== WASF2, WASP family member 2 in Chlorocebus sabaeus [A0A0D9S825] ==

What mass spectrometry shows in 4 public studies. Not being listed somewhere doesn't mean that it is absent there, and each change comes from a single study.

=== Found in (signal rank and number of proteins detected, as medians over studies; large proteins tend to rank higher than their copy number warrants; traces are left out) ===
COS-7 cells: #1900 of 7900 (1 study)
Vero E6 cells: #2300 of 5100 (2 studies, 1900 to 2700)
Vero E6 cells (Chlorocebus sabaeus with Severe acute respiratory syndrome coronavirus 2): #2400 of 4400 (3 studies, 1800 to 2500)